== DNA-directed RNA polymerase III subunit RPC7-like (Polr3gl), Mus musculus [Q8R0C0] ==

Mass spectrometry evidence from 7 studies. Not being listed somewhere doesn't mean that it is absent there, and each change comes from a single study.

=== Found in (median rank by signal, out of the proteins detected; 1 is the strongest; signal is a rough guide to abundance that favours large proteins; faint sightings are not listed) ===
- CD4+ T cells [rank 4600 of 7100 (1 study)]
- microglia [rank 5400 of 8300 (2 studies, 4100 to 6600)]
- hepatoma cells [rank 5700 of 8600 (1 study)]

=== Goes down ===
- FACS-sorted blood progenitor cells from mice; GATA-2 -77 enhancer mutant vs wild type: 2.3x (n=3)
- hippocampus of 10-week-old male mice; CMTR1 conditional knockout (Emx1-Cre) vs wild type: 1.3x (n=4)

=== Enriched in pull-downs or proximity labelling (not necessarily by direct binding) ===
- nucleic acid affinity pull-downs from lysates of mouse RAW 264.7 macrophages; double-stranded ISD vs single-stranded ISD DNA: 3.3x (n=4)